## Homo sapiens TCN2 (Transcobalamin-2)

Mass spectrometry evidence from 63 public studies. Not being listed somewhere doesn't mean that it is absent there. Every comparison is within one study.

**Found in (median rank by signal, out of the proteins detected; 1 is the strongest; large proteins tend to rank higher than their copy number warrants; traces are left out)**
• cerebrospinal fluid | rank 360 of 820 (20 studies, middle half 290 to 490)
• vitreous humor | rank 340 of 640 (1 study)
• aqueous humor | rank 700 of 1500 (2 studies, 570 to 830)
• urine | rank 900 of 2100 (4 studies, 770 to 1200)
• tear fluid | rank 1000 of 2400 (3 studies, 770 to 1900)
• colon organoids | rank 2000 of 7500 (1 study)
• carotid atherosclerotic plaque | rank 1700 of 4400 (1 study)
• semen | rank 1200 of 1800 (1 study)
• induced pluripotent stem cells | rank 4300 of 8100 (3 studies, 3600 to 5600)
• pleura | rank 3700 of 5500 (1 study)
• brain endothelial cells | rank 4800 of 8500 (1 study)
• intestinal organoid monolayers (Homo sapiens with microbial community) | rank 4200 of 6300 (1 study)
• kidney endothelial cells | rank 4800 of 8500 (1 study)
• lung endothelial cells | rank 4900 of 8500 (1 study)
• endothelial colony forming cells | rank 4900 of 8300 (1 study)
• aortic endothelial cells | rank 5100 of 8600 (1 study)
• kidney tubulointerstitium | rank 4700 of 6800 (1 study)
• HUVEC | rank 5300 of 8500 (1 study)

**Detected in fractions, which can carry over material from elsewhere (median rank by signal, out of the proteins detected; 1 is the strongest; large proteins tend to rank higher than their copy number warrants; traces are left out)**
• brain microvascular endothelial cells, extracellular vesicles | rank 200 of 1500 (1 study)
• cerebrospinal fluid, extracellular vesicles | rank 200 of 1300 (1 study)
• SW480 cells, culture medium | rank 560 of 5100 (1 study)
• cerebrospinal fluid, bead-enriched fraction | rank 260 of 880 (1 study)
• nasal epithelial cells, mucus | rank 560 of 4000 (1 study)
• COLO 205 cells, culture medium | rank 460 of 2200 (1 study)
• bronchial epithelial cells, mucus | rank 710 of 4000 (1 study)
• LS1034 cells, culture medium | rank 1200 of 5700 (1 study)

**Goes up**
• HSL siRNA knockdown vs control GFP siRNA, in conditioned medium of human adipocytes differentiated in culture from adipose-derived stem cells: 5.2x (n=8)
• 1% O2 vs 20% O2 for 7 days, in primary human coronary artery endothelial cells cultured for 7 days: quantified only in 1% O2 (n=5)
• differentiated glioma cells vs glioma stem-like cells, in conditioned medium of patient-derived human glioblastoma cell lines MGG4, MGG6 and MGG8: quantified only in differentiated cells (n=3)
• LYN knockout vs wild type, in secreted proteins in serum-free conditioned medium of human HS-5 bone marrow stromal cells: quantified only in LYN KO (n=3)
• iPSC 201B7 vs parental dermal fibroblasts, in human induced pluripotent stem cells 201B7 vs human dermal fibroblasts HDF1388 in culture: 2.5x (n=3)
• YKL-06-102 (24 h) vs DMSO, in human MM.1S multiple myeloma cells: 1.5x (n=2)
• crenolanib vs PDGFB, in conditioned medium of human pancreatic stellate cells: 2x (n=3)
• laminar shear stress vs static, in human umbilical vein endothelial cells (HUVEC) cultured under flow or static conditions: 2.1x (n=4)
• laminar vs oscillatory shear stress, in human umbilical vein endothelial cells (HUVEC) cultured under flow or static conditions: 1.7x (n=4)

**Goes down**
• 50 µM morphine (24 h) vs untreated, in extracellular vesicles released by primary human brain microvascular endothelial cells grown in culture: 1.7x (n=3)
• subarachnoid hemorrhage vs control, in cerebrospinal fluid from human patients: 1.9x (n=4)
• leader vs follower subpopulation, in conditioned medium of human H1299 leader subpopulation cells vs conditioned medium of human H1299 follower subpopulation cells: quantified only in Follower (n=4)
• induced hepatocytes vs iPSCs, both control, in induced hepatocytes differentiated from human iPSCs in culture vs human induced pluripotent stem cells: 3.4x (n=5)
• Ngn2-induced neurons (18 days) vs hiPSCs, in human hiPSC-derived Ngn2-induced neurons vs human hiPSCs: 9.9x (n=2)
• day 7 of neuronal induction vs undifferentiated iPSCs, in human iPSC-derived cells carrying doxycycline-inducible NGN2, cultured feeder-free: quantified only in iPSC (n=3)
• day 14 of neuronal induction vs undifferentiated iPSCs, in human iPSC-derived cells carrying doxycycline-inducible NGN2, cultured feeder-free: quantified only in iPSC (n=3)
• day 17 of differentiation vs day 0, in human induced pluripotent stem cells differentiated into keratinocytes in culture: 2.1x (n=5)
• passage 0 vs day 17 of differentiation, in human induced pluripotent stem cells differentiated into keratinocytes in culture: quantified only in Day 17 (n=5)
• day 3 of neuronal differentiation vs undifferentiated iPSCs, in human KOLF2.1J iPSCs differentiated into neurons in culture: quantified only in day 0 (n=5)
• day 14 of neuronal differentiation vs undifferentiated iPSCs, in human KOLF2.1J iPSCs differentiated into neurons in culture: 15x (n=5)
• day 28 of neuronal differentiation vs undifferentiated iPSCs, in human KOLF2.1J iPSCs differentiated into neurons in culture: 11x (n=5)
• H1N1 (MOI 5, 48 h) vs mock infection, in human iPSC-derived (KOLF2.1J) neurons differentiated for 21 days: 1.6x (n=3)
• HSV-1 (MOI 0.1, 5 days) vs mock infection, in human iPSC-derived (KOLF2.1J) neurons differentiated for 21 days: quantified only in mock 5 d (n=3)
• HSV-1 (MOI 1, 5 days) vs mock infection, in human iPSC-derived (KOLF2.1J) neurons differentiated for 21 days: quantified only in mock 5 d (n=3)
• day 11 of differentiation vs day 0 iPSCs, in human Ff-I01 iPSCs differentiated into hepatocyte-like cells in 2D culture: 2x (n=3)
• TGF-β1 (48 h) vs untreated, in culture medium of human kidney PDGFRβ+ mesenchymal cells: 1.7x (n=3)
• TGF-β1 (72 h) vs untreated, in culture medium of human kidney PDGFRβ+ mesenchymal cells: 1.7x (n=3)
• TGF-β1 (96 h) vs untreated, in culture medium of human kidney PDGFRβ+ mesenchymal cells: 1.7x (n=3)
• TGF-β1 vs untreated, in conditioned medium of human LX-2 hepatic stellate cell line: 4.8x (n=4)
• IFN-γ (24 h) vs no IFN-γ, both with negative control siRNA, in human NCI-H1944 lung adenocarcinoma cells: 1.4x (n=3)
• IFN-γ (48 h) vs no IFN-γ, both with negative control siRNA, in human NCI-H1944 lung adenocarcinoma cells: 1.8x (n=3)
• IFN-γ (24 h) vs no IFN-γ, both with PTP4A1 siRNA, in human NCI-H1944 lung adenocarcinoma cells: 1.4x (n=3)
• IFN-γ (48 h) vs no IFN-γ, both with PTP4A1 siRNA, in human NCI-H1944 lung adenocarcinoma cells: 1.4x (n=3)
• rosiglitazone vs DMSO (8 days), in in vitro differentiated human SGBS adipocytes: 1.6x (n=3)
• 10 µM TBBPA vs DMSO (8 days), in in vitro differentiated human SGBS adipocytes: 3x (n=4)
• 10 µM TCBPA vs DMSO (8 days), in in vitro differentiated human SGBS adipocytes: 2.8x (n=4)

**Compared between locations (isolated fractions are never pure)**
• extracellular vesicles vs input CSF, in Homo sapiens cerebrospinal fluid: 2.3x higher (n=2, technical repeats)